YtxH domain-containing protein (SAUSA300_1863), Staphylococcus aureus

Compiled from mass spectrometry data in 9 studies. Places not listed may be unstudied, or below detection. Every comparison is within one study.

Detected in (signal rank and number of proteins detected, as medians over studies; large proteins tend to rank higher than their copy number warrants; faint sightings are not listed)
- cultured cells	#220 of 1400 (7 studies, 170 to 500)

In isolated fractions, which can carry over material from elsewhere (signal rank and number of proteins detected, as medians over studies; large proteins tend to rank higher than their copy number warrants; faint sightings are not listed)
- cultured cells, cell surface	#150 of 560 (1 study)
- cultured cells, culture medium	#340 of 1400 (1 study)

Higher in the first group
- secreted proteins (TCA-precipitated culture supernatant) of Staphylococcus aureus USA300 LAC grown in TSB for 5 h | xdrA mutant vs wild type, mid-exponential phase (5 h) | 4.6-fold (n=3)
- secreted proteins from Staphylococcus aureus USA300 LAC cultures grown in TSB | 16 h vs 3 h of growth | 1.9-fold (n=4)
- Staphylococcus aureus JE2 (MRSA) cultures grown on agar | growth in milk vs growth on bovine serum | 1.9-fold (n=5)

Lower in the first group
- Staphylococcus aureus USA300 Lac (JE2) cells | 6 µM L15 (5 h) vs DMSO | 11-fold (n=4)